== Metabolites in SAM-supplemented sam1 sam2 double-knockout Saccharomyces cerevisiae (positive-mode HILIC) ==

SAM1 and SAM2 encode the two S-adenosylmethionine (SAM) synthetases of budding yeast, which make SAM from methionine and ATP. Cells lacking both cannot make SAM and depend on SAM added to the medium. This sample is the double-knockout strain (CEN.PK background) grown to log phase with SAM, just before it was washed and moved to SAM-free minimal medium. Metabolites were quenched in cold methanol, extracted in hot ethanol and measured by a targeted positive-ion HILIC method.

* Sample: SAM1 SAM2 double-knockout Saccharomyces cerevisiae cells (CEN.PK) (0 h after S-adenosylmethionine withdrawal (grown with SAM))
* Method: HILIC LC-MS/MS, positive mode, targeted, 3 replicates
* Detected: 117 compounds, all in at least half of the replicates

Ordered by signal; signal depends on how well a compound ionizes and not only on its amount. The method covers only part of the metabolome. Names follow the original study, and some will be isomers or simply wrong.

name,seen in
5'-Methylthioadenosine,3/3
Glucosamine,3/3
S-Adenosylmethionine,3/3
Betaine aldehyde,3/3
Adenine,3/3
Thiamine,3/3
Betaine,3/3
NAD+,3/3
Pipecolic acid,3/3
Glycerophosphocholine,3/3
Glutamic acid,3/3
Arginine,3/3
Glutamine,3/3
AMP,3/3
Citrulline,3/3
Adenosine,3/3
Proline,3/3
Leucine,3/3
NADH,3/3
1-Methylnicotinamide,3/3
Glutathione,3/3
Choline,3/3
S-Adenosylhomocysteine,3/3
N6-Acetyllysine,3/3
N-Acetylglutamine,3/3
Phenylalanine,3/3
N-Acetylornithine,3/3
Acetyl-CoA,3/3
dAMP,3/3
N-Acetyllysine,3/3
Ornithine,3/3
FAD,3/3
1-Methyladenosine,3/3
NADP+,3/3
Glutathione disulfide,3/3
Threonine,3/3
Deoxyadenosine,3/3
Cystathionine,3/3
Serine,3/3
Acetylcarnitine,3/3
Urea,3/3
Carnitine,3/3
Cytidine,3/3
Aspartic acid,3/3
N-Acetylglutamic acid,3/3
NADPH,3/3
Hydroxyproline,3/3
Alanine,3/3
Nicotinamide,3/3
Guanine,3/3
Guanosine,3/3
IMP,3/3
Putrescine,3/3
Methionine,3/3
NMN,3/3
Tryptophan,3/3
Methionine sulfoxide,3/3
Tyrosine,3/3
Deoxyguanosine,3/3
S-Methylcysteine,3/3
N-Acetylputrescine,3/3
Pyridoxine,3/3
GMP,3/3
Biotin,3/3
Cytosine,3/3
Asparagine,3/3
Phosphorylcholine,3/3
Imidazoleacetic acid,3/3
Argininosuccinic acid,3/3
ADMA,3/3
Sarcosine,3/3
Valine,3/3
Homoserine,3/3
Riboflavin,3/3
Thymine,3/3
Coenzyme A,3/3
S-Adenosylmethioninamine,3/3
Lysine,3/3
CMP,3/3
Histidine,2/3
UMP,3/3
Folic acid,3/3
Dimethylglycine,3/3
N-Acetylglucosamine,3/3
Kynurenine,3/3
Dephospho-CoA,3/3
7-Methylguanosine,3/3
Purine,3/3
O-Acetylserine,3/3
Indole,3/3
Propionyl-CoA,3/3
Imidazole,3/3
Thiamine monophosphate,3/3
Histidinol,3/3
AICA-riboside,3/3
Ethanolamine,3/3
Carbamoylaspartic acid,3/3
TMP,3/3
AICAR,3/3
1-Methylhistidine,3/3
GABA,3/3
5-Methyltetrahydrofolic acid,3/3
dCMP,3/3
Glycine,3/3
dGMP,3/3
Dihydrofolic acid,3/3
2-Aminooctanoic acid,3/3
Homocysteine,3/3
Malonyl-CoA,3/3
Glucosamine 1-phosphate,3/3
Phosphoserine,3/3
Pyridoxamine,3/3
Cysteine,3/3
Acetoacetyl-CoA,3/3
S-Ribosylhomocysteine,3/3
Xanthylic acid,3/3
Glucosamine 6-phosphate,2/3

5'-Methylthioadenosine, a breakdown product of SAM, and SAM itself rank near the top, in keeping with the SAM supplied in the medium. Signal in a targeted triple-quadrupole assay also depends on each compound's ionization efficiency, so the order is only a rough guide to relative concentration.